Metabolite changes in Xa21 transgenic rice inoculated with Xanthomonas oryzae PXO99

Taipei 309 rice carrying the Xa21 immune receptor was inoculated with Xanthomonas oryzae pv. oryzae strain PXO99, the cause of bacterial leaf blight, and compared with mock-inoculated plants of the same line. Xa21 recognizes this strain and mounts a resistance response, so the comparison captures metabolic changes during an effective immune reaction. Metabolites were measured by gas chromatography time-of-flight mass spectrometry.

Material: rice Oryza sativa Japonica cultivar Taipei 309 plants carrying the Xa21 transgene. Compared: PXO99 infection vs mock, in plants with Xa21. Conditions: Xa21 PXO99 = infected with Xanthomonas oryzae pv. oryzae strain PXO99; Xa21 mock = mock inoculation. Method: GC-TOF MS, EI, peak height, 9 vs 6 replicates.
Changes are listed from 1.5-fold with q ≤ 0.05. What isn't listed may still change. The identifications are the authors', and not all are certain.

Of 152 compounds compared, none was higher and 3 lower in “Xa21 PXO99” than in “Xa21 mock”.

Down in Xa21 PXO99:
Name,Fold change
Acetophenone,190×
2-Phenylpropanol,23×
Pantothenic acid,3.9×

The two strongest decreases are small aromatic compounds, acetophenone and 2-phenylpropanol, and acetophenone fell to near the detection floor. Both drop in the same way in Xa21 plants inoculated with the raxST-deleted strain but not in infected susceptible Taipei 309, tying the change to the Xa21 genotype rather than to infection alone.